**Saccharomyces cerevisiae ENA1 – Sodium/potassium exporting P-type ATPase 1**

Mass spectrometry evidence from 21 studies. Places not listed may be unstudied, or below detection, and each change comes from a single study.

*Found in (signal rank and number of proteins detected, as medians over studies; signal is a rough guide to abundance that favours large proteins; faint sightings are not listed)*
• cultured cells: #1500 of 3600 (18 studies, middle half 1300 to 1800)

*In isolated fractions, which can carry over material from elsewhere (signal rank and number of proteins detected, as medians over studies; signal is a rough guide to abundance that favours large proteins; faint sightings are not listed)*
• cultured cells, vacuoles: #490 of 2000 (1 study)
• cultured cells, nucleus: #650 of 3400 (1 study)

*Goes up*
• nitrogen limitation (C/N 30) vs carbon limitation — Saccharomyces cerevisiae chemostat cultures at dilution rate 0.2 per hour — 1.8× (n=2)
• nitrogen limitation (C/N 50) vs carbon limitation — Saccharomyces cerevisiae chemostat cultures at dilution rate 0.2 per hour — 1.4× (n=2)
• nitrogen limitation (C/N 115) vs carbon limitation — Saccharomyces cerevisiae chemostat cultures at dilution rate 0.2 per hour — 1.8× (n=2)
• 10 h vs 0 h in sporulation medium — diploid SK1 budding yeast cells — 1.7× (n=3)

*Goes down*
• Zeocin vs untreated, in wild-type cells — chromatin fraction of alpha-factor G1-arrested Saccharomyces cerevisiae cells — 1.8× (n=3)
• desiccated and rehydrated soluble fraction vs total lysate — clarified lysate of Saccharomyces cerevisiae BY4742 cells from log-phase culture — 4.8× (n=3)
• 8 mM DTT (2 h) vs untreated — whole-cell homogenate of Saccharomyces cerevisiae (strain SSY122) cells grown in SCD medium — quantified only in untreated (n=3)
• 2 ug/ml tunicamycin (3 h) vs untreated — whole-cell homogenate of Saccharomyces cerevisiae (strain SSY122) cells grown in SCD medium — quantified only in untreated (n=3)
• PSD1 overexpression import stress vs no stress — whole-cell lysates of W303 yeast expressing V5-Pdr3 — 1.5× (n=3)